== Rattus norvegicus Protein BRICK1 (Brk1) ==

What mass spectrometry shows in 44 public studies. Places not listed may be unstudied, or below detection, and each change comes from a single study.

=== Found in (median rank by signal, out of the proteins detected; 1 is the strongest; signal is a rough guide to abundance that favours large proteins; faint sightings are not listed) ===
  medial prefrontal cortex	no. 370 of 4500 (1 study)
  neocortex	no. 800 of 3300 (1 study)
  glomerulus	no. 1100 of 6200 (1 study)
  brain	no. 840 of 3300 (5 studies, 740 to 1900)
  hippocampus	no. 1100 of 4400 (9 studies, middle half 920 to 1200)
  visual cortex	no. 780 of 1900 (1 study)
  cerebral cortex	no. 1200 of 3900 (1 study)
  cortical neurons	no. 1200 of 3300 (2 studies)
  bone marrow mesenchymal stromal cells	no. 2000 of 7300 (1 study)
  cardiomyocytes	no. 1600 of 4000 (1 study)
  PC12 cells	no. 1800 of 3900 (1 study)
  nucleus accumbens	no. 2200 of 5900 (2 studies, 980 to 3300)
  kidney tubules	no. 2200 of 5900 (1 study)
  spinal cord	no. 2400 of 6700 (2 studies, 1900 to 2800)
  INS-1 cells	no. 2100 of 4600 (1 study)
  INS-1E cells	no. 2600 of 6300 (2 studies, 1200 to 4000)
  frontal cortex	no. 2600 of 5800 (2 studies, 1700 to 3500)
  liver	no. 2500 of 4600 (3 studies, 2400 to 4300)
  kidney	no. 3400 of 7600 (2 studies, 2200 to 4500)
  neurointermediate lobe of pituitary	no. 3400 of 7400 (2 studies, 3400 to 3500)
  oligodendrocyte precursor cells	no. 2300 of 3400 (1 study)
  left atrium	no. 3200 of 5600 (1 study)
  heart	no. 3300 of 5500 (2 studies, 2800 to 3800)
  left ventricle	no. 3300 of 5400 (1 study)
  right atrium	no. 3500 of 5700 (1 study)
  right ventricle	no. 3400 of 5300 (1 study)

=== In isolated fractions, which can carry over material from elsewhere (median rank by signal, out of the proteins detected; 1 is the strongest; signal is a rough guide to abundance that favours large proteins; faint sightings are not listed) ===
  brain, synaptic vesicles	no. 380 of 3200 (1 study)

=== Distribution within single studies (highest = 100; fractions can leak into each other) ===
  fractions of INS-1E cells: cytoplasm 100, membranes 58, whole 45, nucleus 15

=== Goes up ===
  angiotumoroids of primary rat breast tumor cells co-cultured with adipose-derived microvascular fragments in low-attachment culture vs spheroids of primary rat breast tumor cells grown in low-attachment culture; angiotumoroid (tumor cells plus microvascular fragments) vs tumor cell spheroid: 1.7× (n=4)
  rat INS-1E insulinoma cells; thapsigargin 200 nM (24 h) vs untreated: 2.6× (n=2)

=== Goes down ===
  colonic epithelial cells isolated from male Wistar Munich rats; bile acid diet (1% w/w, 10 days) vs control diet: 1.3× (n=5)

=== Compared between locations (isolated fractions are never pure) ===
  Rattus norvegicus brain; synaptic vesicle fraction vs synaptosome fraction: 2.6× lower (n=3)
  Rattus norvegicus; brain vs liver: 4.1× higher (n=3)
  Rattus norvegicus INS-1E cells; cytoplasm vs total lysate: 1.7× higher (n=3)
  Rattus norvegicus INS-1E cells; nucleus vs total lysate: 2.8× lower (n=3)